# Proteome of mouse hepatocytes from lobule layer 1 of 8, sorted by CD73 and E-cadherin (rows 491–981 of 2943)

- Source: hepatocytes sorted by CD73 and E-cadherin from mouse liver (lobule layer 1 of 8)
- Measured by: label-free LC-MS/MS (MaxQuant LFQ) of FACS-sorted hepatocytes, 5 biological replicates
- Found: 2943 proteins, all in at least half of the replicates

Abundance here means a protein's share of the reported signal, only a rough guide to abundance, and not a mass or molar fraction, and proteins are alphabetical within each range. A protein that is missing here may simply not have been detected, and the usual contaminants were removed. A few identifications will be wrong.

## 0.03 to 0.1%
Isobutyryl-CoA dehydrogenase, mitochondrial (Acad8); Alanine--glyoxylate aminotransferase (Agxt); Aldehyde dehydrogenase, cytosolic 1 (Aldh1a7); Asialoglycoprotein receptor 1 (Asgr1); ATPase family AAA domain-containing protein 3A (Atad3a); Cytochrome c oxidase subunit 7A2, mitochondrial (Cox7a2); Dolichyl-diphosphooligosaccharide--protein glycosyltransferase 48 kDa subunit (Ddost); Trans-1,2-dihydrobenzene-1,2-diol dehydrogenase (Dhdh); ATP-dependent RNA helicase A (Dhx9); Ferrochelatase, mitochondrial (Fech); Formimidoyltransferase-cyclodeaminase (Ftcd).
Histone H1.0 (H1-0); Heterogeneous nuclear ribonucleoprotein U-like protein 2 (Hnrnpul2); Phospholysine phosphohistidine inorganic pyrophosphate phosphatase (Lhpp); Mitochondrial pyruvate carrier 2 (Mpc2); Mitochondrial peptide methionine sulfoxide reductase (Msra); Major urinary protein 20 (Mup20); NADH dehydrogenase [ubiquinone] 1 alpha subcomplex subunit 8 (Ndufa8); NADH dehydrogenase [ubiquinone] iron-sulfur protein 3, mitochondrial (Ndufs3); Protein NipSnap homolog 3B (Nipsnap3b); Purine nucleoside phosphorylase (Pnp); Glucosidase 2 subunit beta (Prkcsh).
Regulator of microtubule dynamics protein 3 (Rmdn3); Large ribosomal subunit protein uL14 (Rpl23); Large ribosomal subunit protein eL32 (Rpl32); Small ribosomal subunit protein eS12 (Rps12); Small ribosomal subunit protein uS8 (Rps15a); Small ribosomal subunit protein uS7 (Rps5); Mitochondrial ornithine transporter 1 (Slc25a15); Sulfotransferase (Sult1a1); Cytochrome b-c1 complex subunit 6, mitochondrial (Uqcrh).

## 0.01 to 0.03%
APOBEC1 complementation factor (A1cf); Kynurenine/alpha-aminoadipate aminotransferase, mitochondrial (Aadat); Alanine--tRNA ligase, cytoplasmic (Aars1); ATP-binding cassette sub-family A member 6 (Abca6); Phosphatidylcholine translocator ABCB4 (Abcb4); ATP-binding cassette sub-family C member 2 (Abcc2); ATP-binding cassette sub-family C member 6 (Abcc6); Acyl-CoA dehydrogenase family member 10 (Acad10); Complex I assembly factor ACAD9, mitochondrial (Acad9); Acyl-CoA-binding domain-containing protein 5 (Acbd5); ATP-citrate synthase (Acly); Acyl-coenzyme A thioesterase 13 (Acot13); Peroxisomal succinyl-coenzyme A thioesterase (Acot4); Acyl-coenzyme A synthetase ACSM3, mitochondrial (Acsm3); Actin-related protein 3 (Actr3); Hydroxyacid-oxoacid transhydrogenase, mitochondrial (Adhfe1); Guanidino acid hydrolase, mitochondrial (Agmat); Aldo-keto reductase a (Akr1c12); Aldo-keto reductase family 1, member C19 (Akr1c19); Aminomethyltransferase, mitochondrial (Amt); Aminopeptidase N (Anpep); Annexin A5 (Anxa5); Annexin A7 (Anxa7); AP-1 complex subunit beta-1 (Ap1b1); AP-1 complex subunit mu-1 (Ap1m1); AP-2 complex subunit alpha-2 (Ap2a2); AP-2 complex subunit beta (Ap2b1).
Apolipoprotein B-100 (Apob); MICOS complex subunit Mic27 (Apool); Coatomer subunit delta (Arcn1); ADP-ribosylation factor 1 (Arf1/Arf3/Arf2); Arginase-1 (Arg1); Actin-related protein 2/3 complex subunit 2 (Arpc2); Actin-related protein 2/3 complex subunit 4 (Arpc4); Aspartate dehydrogenase domain-containing protein (Aspdh); Atlastin-3 (Atl3); Copper transport protein ATOX1 (Atox1); Sodium/potassium-transporting ATPase subunit beta-1 (Atp1b1); Sarcoplasmic/endoplasmic reticulum calcium ATPase 2 (Atp2a2); ATP synthase F(0) complex subunit j, mitochondrial (Atp5mj); ATP synthase F(0) complex subunit k, mitochondrial (Atp5mk); Methylglutaconyl-CoA hydratase, mitochondrial (Auh); Beta-2-microglobulin (B2m); B-cell receptor-associated protein 31 (Bcap31); 3'(2'),5'-bisphosphate nucleotidase 1 (Bpnt1); Basigin (Bsg); Complement component 1 Q subcomponent-binding protein, mitochondrial (C1qbp); Complement C4-B (C4b); Carbonic anhydrase 5A, mitochondrial (Ca5a); Cullin-associated NEDD8-dissociated protein 1 (Cand1); Carbonyl reductase [NADPH] 1 (Cbr1); 3-oxoacyl-[acyl-carrier-protein] reductase (Cbr4); Cystathionine beta-synthase (Cbs); PAT complex subunit CCDC47 (Ccdc47).
T-complex protein 1 subunit gamma (Cct3); T-complex protein 1 subunit delta (Cct4); T-complex protein 1 subunit epsilon (Cct5); T-complex protein 1 subunit zeta (Cct6a); T-complex protein 1 subunit eta (Cct7); T-complex protein 1 subunit theta (Cct8); Centromere protein V (Cenpv); Carboxylesterase 1C (Ces1c); Carboxylesterase 1E (Ces1e); Carboxylic ester hydrolase (Ces2g); Cofilin-1 (Cfl1); MICOS complex subunit Mic19 (Chchd3); CDGSH iron-sulfur domain-containing protein 3, mitochondrial (Cisd3); ATP-dependent clpX-like chaperone, mitochondrial (Clpx); Citramalyl-CoA lyase, mitochondrial (Clybl); Carboxymethylenebutenolidase homolog (Cmbl); UMP-CMP kinase (Cmpk1); Protein canopy homolog 2 (Cnpy2); Bifunctional coenzyme A synthase (Coasy); Coatomer subunit alpha (Copa); Coatomer subunit beta (Copb1); Coatomer subunit beta' (Copb2); Ubiquinone biosynthesis protein COQ9, mitochondrial (Coq9); Cytochrome c oxidase subunit 7B, mitochondrial (Cox7b); Cytochrome c oxidase subunit 7C, mitochondrial (Cox7c); Carboxypeptidase Q (Cpq); Protein CREG1 (Creg1).
Exportin-2 (Cse1l); Catenin alpha-1 (Ctnna1); Catenin beta-1 (Ctnnb1); Catenin delta-1 (Ctnnd1); Lysosomal protective protein (Ctsa); Pro-cathepsin H (Ctsh); Cathepsin Z (Ctsz); Cytochrome P450 2J5 (Cyp2j5); Cytochrome P450 3A13 (Cyp3a13); Cytochrome P450 4A10 (Cyp4a10); Cytochrome P450 4A14 (Cyp4a14); Leukotriene-B4 omega-hydroxylase 3 (Cyp4f14); Cytochrome P450 4V2 (Cyp4v2); Lanosterol 14-alpha demethylase (Cyp51a1); Cytochrome P450 7B1 (Cyp7b1); Aspartate--tRNA ligase, cytoplasmic (Dars1); L-xylulose reductase (Dcxr); N(G),N(G)-dimethylarginine dimethylaminohydrolase 1 (Ddah1); DNA damage-binding protein 1 (Ddb1); ATP-dependent RNA helicase DDX1 (Ddx1); ATP-dependent RNA helicase DDX3X (Ddx3x/D1Pas1); Probable ATP-dependent RNA helicase DDX5 (Ddx5); D-glutamate cyclase, mitochondrial (Dglucy); Distal membrane arm assembly complex 2 (Dmac2); DnaJ homolog subfamily A member 1 (Dnaja1); DnaJ homolog subfamily A member 3, mitochondrial (Dnaja3); DnaJ homolog subfamily C member 11 (Dnajc11).
DnaJ homolog subfamily C member 3 (Dnajc3); Aspartyl aminopeptidase (Dnpep); Dipeptidyl peptidase 3 (Dpp3); Dihydropyrimidine dehydrogenase [NADP(+)] (Dpyd); Desmoplakin (Dsp); Destrin (Dstn); Dynein light chain 2, cytoplasmic (Dynll2); 3-beta-hydroxysteroid-Delta(8),Delta(7)-isomerase (Ebp); Enoyl-CoA hydratase domain-containing protein 2, mitochondrial (Echdc2); Enoyl-CoA hydratase domain-containing protein 3, mitochondrial (Echdc3); Elongation factor 1-beta (Eef1b); Elongation factor 1-delta (Eef1d); Eukaryotic translation initiation factor 3 subunit A (Eif3a); Eukaryotic translation initiation factor 4 gamma 1 (Eif4g1); Eukaryotic translation initiation factor 5A-1 (Eif5a); ELAV-like protein 1 (Elavl1); Echinoderm microtubule-associated protein-like 2 (Eml2); Epiplakin (Eppk1); Bifunctional glutamate/proline--tRNA ligase (Eprs1); Endoplasmic reticulum aminopeptidase 1 (Erap1); Endoplasmic reticulum resident protein 44 (Erp44); Persulfide dioxygenase ETHE1, mitochondrial (Ethe1); Fatty acid-binding protein, intestinal (Fabp2); Oxaloacetate tautomerase FAHD1, mitochondrial (Fahd1); Oxaloacetate tautomerase Fahd2a, mitochondrial (Fahd2a); Protein FAM136A (Fam136a); rRNA 2'-O-methyltransferase fibrillarin (Fbl).
Farnesyl pyrophosphate synthase (Fdps); NADPH:adrenodoxin oxidoreductase, mitochondrial (Fdxr); Peptidyl-prolyl cis-trans isomerase FKBP2 (Fkbp2); Filamin-B (Flnb); Lysosomal alpha-glucosidase (Gaa); Galactose mutarotase (Galm); Glucokinase regulatory protein (Gckr); Glutamate--cysteine ligase catalytic subunit (Gclc); FAD-linked sulfhydryl oxidase ALR (Gfer); Glycerol kinase (Gk); Glyoxalase domain-containing protein 4 (Glod4); Glutaredoxin-related protein 5, mitochondrial (Glrx5); Glycerate kinase (Glyctk); Guanine nucleotide-binding protein G(I)/G(S)/G(T) subunit beta-2 (Gnb2); Aspartate aminotransferase, cytoplasmic (Got1); Glycerol-3-phosphate acyltransferase 1, mitochondrial (Gpam); Glucose-6-phosphate isomerase (Gpi); Alanine aminotransferase 2 (Gpt2); Phospholipid hydroperoxide glutathione peroxidase GPX4 (Gpx4); Progranulin (Grn); Glutathione reductase, mitochondrial (Gsr); Glutathione S-transferase A4 (Gsta4); Glutathione S-transferase Mu 6 (Gstm6); Glutathione S-transferase omega-1 (Gsto1); Glutathione S-transferase theta-2 (Gstt2); Glutathione S-transferase theta-3 (Gstt3); Histone H1.4 (H1-4).
H-2 class I histocompatibility antigen, K-B alpha chain (H2-K1); Histone H2A.V (H2az2/H2az1); Very-long-chain (3R)-3-hydroxyacyl-CoA dehydratase 2 (Hacd2); Very-long-chain (3R)-3-hydroxyacyl-CoA dehydratase 3 (Hacd3); 2-Hydroxyacid oxidase 1 (Hao1); Hemoglobin subunit alpha (Hba); Heme-binding protein 1 (Hebp1); Adenosine 5'-monophosphoramidase HINT1 (Hint1); High mobility group protein B1 (Hmgb1); Heterogeneous nuclear ribonucleoprotein A/B (Hnrnpab); Heterogeneous nuclear ribonucleoproteins C1/C2 (Hnrnpc); Heterogeneous nuclear ribonucleoprotein D0 (Hnrnpd); Heterogeneous nuclear ribonucleoprotein H2 (Hnrnph2); Heterogeneous nuclear ribonucleoprotein L (Hnrnpl); Heterogeneous nuclear ribonucleoprotein M (Hnrnpm); 4-hydroxy-2-oxoglutarate aldolase, mitochondrial (Hoga1); Haptoglobin (Hp); Estradiol 17-beta-dehydrogenase 11 (Hsd17b11); (3R)-3-hydroxyacyl-CoA dehydrogenase (Hsd17b8); 3 beta-hydroxysteroid dehydrogenase/Delta 5-->4-isomerase type 3 (Hsd3b3); 3 beta-hydroxysteroid dehydrogenase type 7 (Hsd3b7); Hydroxysteroid dehydrogenase-like protein 2 (Hsdl2); Heat shock 70 kDa protein 1B (Hspa1b/Hspa1a); Heat shock 70 kDa protein 4 (Hspa4); Heat shock protein 105 kDa (Hsph1); Isoamyl acetate-hydrolyzing esterase 1 homolog (Iah1); Isocitrate dehydrogenase [NAD] subunit, mitochondrial (Idh3b).
Isocitrate dehydrogenase [NAD] subunit gamma 1, mitochondrial (Idh3g); Interferon-inducible GTPase 1 (Iigp1); Immunity-related GTPase family M protein 1 (Irgm1); Junction plakoglobin (Jup); Importin subunit beta-1 (Kpnb1); Kynurenine--oxoglutarate transaminase 3 (Kyat3); L-2-hydroxyglutarate dehydrogenase, mitochondrial (L2hgdh); Lysosome-associated membrane glycoprotein 2 (Lamp2); Galectin-1 (Lgals1); LIM domain and actin-binding protein 1 (Lima1); Lysosomal acid lipase/cholesteryl ester hydrolase (Lipa); Protein ERGIC-53 (Lman1); Vesicular integral-membrane protein VIP36 (Lman2); Lamin-B1 (Lmnb1); Lamin-B2 (Lmnb2); Lon protease homolog 2, peroxisomal (Lonp2); Acyl-protein thioesterase 1 (Lypla1); Core histone macro-H2A.1 (Macroh2a1); Alpha-mannosidase 2 (Man2a1); Mesencephalic astrocyte-derived neurotrophic factor (Manf); Matrin-3 (Matr3); Enoyl-[acyl-carrier-protein] reductase, mitochondrial (Mecr); Methyltransferase-like 26 (Mettl26); Transport and Golgi organization protein 1 homolog (Mia3); Macrophage migration inhibitory factor (Mif); Malonyl-CoA decarboxylase, mitochondrial (Mlycd); Molybdenum cofactor biosynthesis protein 1 (Mocs1).
Mannosyl-oligosaccharide glucosidase (Mogs); Mitochondrial pyruvate carrier 1 (Mpc1); Large ribosomal subunit protein bL12m (Mrpl12); Small ribosomal subunit protein mS25 (Mrps25); ATP synthase F(0) complex subunit 8 (Mtatp8); NADH-ubiquinone oxidoreductase chain 5 (Mtnd5); Metaxin-2 (Mtx2); Major urinary protein 5 (Mup8); Major vault protein (Mvp); Myeloid-derived growth factor (Mydgf); Myosin light polypeptide 6 (Myl6); Alpha-N-acetylgalactosaminidase (Naga); Nicotinate phosphoribosyltransferase (Naprt); NAD(P)H-hydrate epimerase (Naxe); Nucleolin (Ncl); BOS complex subunit NCLN (Ncln); NADH dehydrogenase [ubiquinone] 1 alpha subcomplex subunit 12 (Ndufa12); NADH dehydrogenase [ubiquinone] 1 alpha subcomplex subunit 13 (Ndufa13); NADH dehydrogenase [ubiquinone] 1 alpha subcomplex subunit 2 (Ndufa2); NADH dehydrogenase [ubiquinone] 1 alpha subcomplex subunit 5 (Ndufa5); NADH dehydrogenase [ubiquinone] 1 alpha subcomplex subunit 6 (Ndufa6); NADH dehydrogenase [ubiquinone] 1 alpha subcomplex subunit 7 (Ndufa7); Acyl carrier protein, mitochondrial (Ndufab1); NADH dehydrogenase [ubiquinone] 1 beta subcomplex subunit 1 (Ndufb1); NADH dehydrogenase [ubiquinone] 1 beta subcomplex subunit 10 (Ndufb10); NADH dehydrogenase [ubiquinone] 1 beta subcomplex subunit 4 (Ndufb4); NADH dehydrogenase [ubiquinone] 1 beta subcomplex subunit 5, mitochondrial (Ndufb5).
NADH dehydrogenase [ubiquinone] 1 beta subcomplex subunit 7 (Ndufb7); NADH dehydrogenase [ubiquinone] 1 beta subcomplex subunit 9 (Ndufb9); NADH dehydrogenase [ubiquinone] 1 subunit C2 (Ndufc2); NADH dehydrogenase [ubiquinone] iron-sulfur protein 5 (Ndufs5); NADH dehydrogenase [ubiquinone] iron-sulfur protein 6, mitochondrial (Ndufs6); NADH dehydrogenase [ubiquinone] iron-sulfur protein 7, mitochondrial (Ndufs7); NADH dehydrogenase [ubiquinone] iron-sulfur protein 8, mitochondrial (Ndufs8); NADH dehydrogenase [ubiquinone] flavoprotein 2, mitochondrial (Ndufv2); Cysteine desulfurase (Nfs1); Na(+)/H(+) exchange regulatory cofactor NHE-RF1 (Nherf1); Deaminated glutathione amidase (Nit1); BOS complex subunit NOMO1 (Nomo1); Non-POU domain-containing octamer-binding protein (Nono); Nucleolar protein 56 (Nop56); Nucleophosmin (Npm1); Ribosyldihydronicotinamide dehydrogenase [quinone] (Nqo2); Sterol-4-alpha-carboxylate 3-dehydrogenase, decarboxylating (Nsdhl); Nucleobindin-1 (Nucb1); NAD-capped RNA hydrolase NUDT12 (Nudt12); OCIA domain-containing protein 1 (Ociad1); 5-oxoprolinase (Oplah); 3-oxoacyl-[acyl-carrier-protein] synthase, mitochondrial (Oxsm); Proliferation-associated protein 2G4 (Pa2g4); Bifunctional 3'-phosphoadenosine 5'-phosphosulfate synthase 2 (Papss2); Phenazine biosynthesis-like domain-containing protein 1 (Pbld1); Pterin-4-alpha-carbinolamine dehydratase (Pcbd1); Poly(rC)-binding protein 1 (Pcbp1).
Ethanolamine-phosphate cytidylyltransferase (Pcyt2); Pyruvate dehydrogenase protein X component, mitochondrial (Pdhx); Pyridoxal kinase (Pdxk); Na(+)/H(+) exchange regulatory cofactor NHE-RF3 (Pdzk1); Peroxisomal membrane protein 11A (Pex11a); Profilin-1 (Pfn1); Presequence protease, mitochondrial (Pitrm1); Plasminogen (Plg); Plastin-3 (Pls3); Mitochondrial-processing peptidase subunit alpha (Pmpca); Polymerase delta-interacting protein 2 (Poldip2); Serum paraoxonase/lactonase 3 (Pon3); Inorganic pyrophosphatase 2, mitochondrial (Ppa2); Serine/threonine-protein phosphatase 2A 65 kDa regulatory subunit A alpha isoform (Ppp2r1a); Peroxiredoxin-2 (Prdx2); Hydroxyproline dehydrogenase (Prodh2); Ribose-phosphate pyrophosphokinase 1 (Prps1); Proteasome subunit alpha type-1 (Psma1); Proteasome subunit alpha type-2 (Psma2); Proteasome subunit alpha type-3 (Psma3); Proteasome subunit alpha type-4 (Psma4); Proteasome subunit alpha type-5 (Psma5); Proteasome subunit alpha type-6 (Psma6); Proteasome subunit alpha type-7 (Psma7); Proteasome subunit beta type-1 (Psmb1); Proteasome subunit beta type-2 (Psmb2); Proteasome subunit beta type-3 (Psmb3).
Proteasome subunit beta type-4 (Psmb4); Proteasome subunit beta type-5 (Psmb5); Proteasome subunit beta type-6 (Psmb6); Proteasome subunit beta type-7 (Psmb7); 26S proteasome regulatory subunit 7 (Psmc2); 26S proteasome regulatory subunit 6B (Psmc4); 26S proteasome regulatory subunit 8 (Psmc5); 26S proteasome non-ATPase regulatory subunit 1 (Psmd1); 26S proteasome non-ATPase regulatory subunit 11 (Psmd11); 26S proteasome non-ATPase regulatory subunit 13 (Psmd13); 26S proteasome non-ATPase regulatory subunit 2 (Psmd2); Proteasome activator complex subunit 1 (Psme1); Proteasome activator complex subunit 2 (Psme2); Polypyrimidine tract-binding protein 1 (Ptbp1); Prostaglandin reductase-3 (Ptgr3); Parathymosin (Ptms); Peptidyl-tRNA hydrolase 2, mitochondrial (Ptrh2); Peroxisomal membrane protein 2 (Pxmp2); Nicotinate-nucleotide pyrophosphorylase [carboxylating] (Qprt); Ras-related protein Rab-11B (Rab11b/Rab11a); Ras-related protein Rab-14 (Rab14); small monomeric GTPase (Rab1a); Ras-related protein Rab-2A (Rab2a); Ras-related protein Rab-7a (Rab7a); GTP-binding nuclear protein Ran (Ran); Receptor expression-enhancing protein 6 (Reep6); Transforming protein RhoA (Rhoa/Rhoc).
Regulator of microtubule dynamics protein 1 (Rmdn1); Regulator of microtubule dynamics protein 2 (Rmdn2); Ribonuclease inhibitor (Rnh1); Large ribosomal subunit protein uL13 (Rpl13a); Large ribosomal subunit protein uL22 (Rpl17); Large ribosomal subunit protein eL19 (Rpl19); Large ribosomal subunit protein eL21 (Rpl21); Large ribosomal subunit protein eL22 (Rpl22); Large ribosomal subunit protein eL24 (Rpl24); Large ribosomal subunit protein uL15 (Rpl27a); Large ribosomal subunit protein eL29 (Rpl29); Large ribosomal subunit protein eL30 (Rpl30); Large ribosomal subunit protein eL31 (Rpl31); Large ribosomal subunit protein eL34 (Rpl34); Large ribosomal subunit protein uL29 (Rpl35); Large ribosomal subunit protein eL33 (Rpl35a); Large ribosomal subunit protein eL36 (Rpl36); Large ribosomal subunit protein eL42 (Rpl36a); Large ribosomal subunit protein eL38 (Rpl38); Large ribosomal subunit protein uL6 (Rpl9); Small ribosomal subunit protein uS11 (Rps14); Small ribosomal subunit protein eS17 (Rps17); Small ribosomal subunit protein uS10 (Rps20); Small ribosomal subunit protein eS24 (Rps24); Small ribosomal subunit protein eS25 (Rps25); Small ribosomal subunit protein eS26 (Rps26); Small ribosomal subunit protein eS27-like (Rps27l).
Small ribosomal subunit protein eS28 (Rps28); Small ribosomal subunit protein uS14 (Rps29); Phosphatidylinositol-3-phosphatase SAC1 (Sacm1l); Sorting and assembly machinery component 50 homolog (Samm50); Small COPII coat GTPase SAR1B (Sar1b); Retinoid-inducible serine carboxypeptidase (Scpep1); Succinate dehydrogenase cytochrome b560 subunit, mitochondrial (Sdhc); SEC14-like protein 4 (Sec14l4); Vesicle-trafficking protein SEC22b (Sec22b); Protein transport protein Sec23A (Sec23a); Protein transport protein Sec31A (Sec31a); Protein transport protein Sec61 subunit alpha isoform 1 (Sec61a1); Protein transport protein Sec61 subunit beta (Sec61b); Translocation protein SEC63 homolog (Sec63); Methanethiol oxidase (Selenbp1); Selenide, water dikinase 2 (Sephs2); SERPINE1 mRNA-binding protein 1 (Serbp1); Splicing factor, proline- and glutamine-rich (Sfpq); Solute carrier family 22 member 1 (Slc22a1); Mitochondrial 2-oxoglutarate/malate carrier protein (Slc25a11); Mitochondrial glutamate carrier 1 (Slc25a22); Solute carrier family 2, facilitated glucose transporter member 2 (Slc2a2); Nucleotide sugar transporter SLC35D1 (Slc35d1); SRA stem-loop-interacting RNA-binding protein, mitochondrial (Slirp); Signal peptidase complex subunit 2 (Spcs2); Sepiapterin reductase (Spr); Spectrin beta chain, non-erythrocytic 1 (Sptbn1).
Sulfide:quinone oxidoreductase, mitochondrial (Sqor); Translocon-associated protein subunit alpha (Ssr1); Translocon-associated protein subunit delta (Ssr4); Starch-binding domain-containing protein 1 (Stbd1); Stress-induced-phosphoprotein 1 (Stip1); Dolichyl-diphosphooligosaccharide--protein glycosyltransferase subunit STT3A (Stt3a); Surfeit locus protein 4 (Surf4); Transaldolase (Taldo1); Threonine--tRNA ligase 1, cytoplasmic (Tars1); T-complex protein 1 subunit alpha (Tcp1); Serotransferrin (Tf); Protein-glutamine gamma-glutamyltransferase 2 (Tgm2); Mitochondrial import inner membrane translocase subunit Tim13 (Timm13); Mitochondrial import inner membrane translocase subunit TIM44 (Timm44); Mitochondrial import inner membrane translocase subunit Tim8 A (Timm8a1); Talin-1 (Tln1); Transmembrane emp24 domain-containing protein 10 (Tmed10); Transmembrane protein 205 (Tmem205); Transmembrane protein 214 (Tmem214); Cell cycle control protein 50A (Tmem30a); Mitochondrial import receptor subunit TOM70 (Tomm70); Tripeptidyl-peptidase 1 (Tpp1); Translationally-controlled tumor protein (Tpt1); Tetratricopeptide repeat protein 36 (Ttc36); Tetratricopeptide repeat protein 38 (Ttc38); Alpha-tocopherol transfer protein (Ttpa); Transthyretin (Ttr).
Thioredoxin domain-containing protein 5 (Txndc5); Ubiquitin-like modifier-activating enzyme 1 (Uba1); UDP-glucose:glycoprotein glucosyltransferase 1 (Uggt1); UDP-glucuronosyltransferase 1-2 (Ugt1a2); UDP-glucuronosyltransferase (Ugt1a6b); UDP-glucuronosyltransferase 1A9 (Ugt1a9); UDP-glucuronosyltransferase (Ugt2b35); Cytochrome b-c1 complex subunit 9 (Uqcr10); Urocanate hydratase (Uroc1); Vesicle-associated membrane protein-associated protein B (Vapb); Valine--tRNA ligase (Vars1); Vinculin (Vcl); Non-selective voltage-gated ion channel VDAC2 (Vdac2); Non-selective voltage-gated ion channel VDAC3 (Vdac3); Xylulose kinase (Xylb); 14-3-3 protein gamma (Ywhag).

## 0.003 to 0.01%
Malonate--CoA ligase ACSF3, mitochondrial (Acsf3); N-acyl-aromatic-L-amino acid amidohydrolase (carboxylate-forming) (Acy3); AP-2 complex subunit mu (Ap2m1); V-type proton ATPase catalytic subunit A (Atp6v1a); Gamma-butyrobetaine dioxygenase (Bbox1); Platelet glycoprotein 4 (Cd36); ATP-dependent Clp protease proteolytic subunit, mitochondrial (Clpp); Coatomer subunit gamma-1 (Copg1); Eukaryotic translation initiation factor 2 subunit 3, X-linked (Eif2s3x); ER membrane protein complex subunit 1 (Emc1); Phenylalanine--tRNA ligase alpha subunit (Farsa); Fibrinogen gamma chain (Fgg); Peptidyl-prolyl cis-trans isomerase FKBP4 (Fkbp4); Heterogeneous nuclear ribonucleoprotein F (Hnrnpf); 17-beta-hydroxysteroid dehydrogenase 13 (Hsd17b13); Large ribosomal subunit protein mL41 (Mrpl41); NADH dehydrogenase [ubiquinone] 1 alpha subcomplex subunit 11 (Ndufa11); NADH dehydrogenase [ubiquinone] 1 beta subcomplex subunit 3 (Ndufb3); NLR family member X1 (Nlrx1).
Nucleolar protein 58 (Nop58); Bifunctional phosphoribosylaminoimidazole carboxylase/phosphoribosylaminoimidazole succinocarboxamide synthetase (Paics); Prenylcysteine oxidase 1 (Pcyox1); 6-phosphogluconolactonase (Pgls); Mitochondrial-processing peptidase subunit beta (Pmpcb); Pyridoxine-5'-phosphate oxidase (Pnpo); cAMP-dependent protein kinase type II-alpha regulatory subunit (Prkar2a); 26S proteasome regulatory subunit 4 (Psmc1); 26S proteasome regulatory subunit 6A (Psmc3); Transcriptional activator protein Pur-alpha (Pura); Glutamine--tRNA ligase (Qars1); RNA binding motif protein, X-linked-like-1 (Rbmxl1); Mitochondrial coenzyme A transporter SLC25A42 (Slc25a42); Beta-1-syntrophin (Sntb1); Stomatin-like protein 2, mitochondrial (Stoml2); Sulfotransferase 1 family member D1 (Sult1d1); Thiopurine S-methyltransferase (Tpmt); Tubulin alpha-4A chain (Tuba4a); Pantetheinase (Vnn1).
Vacuolar protein sorting-associated protein 35 (Vps35).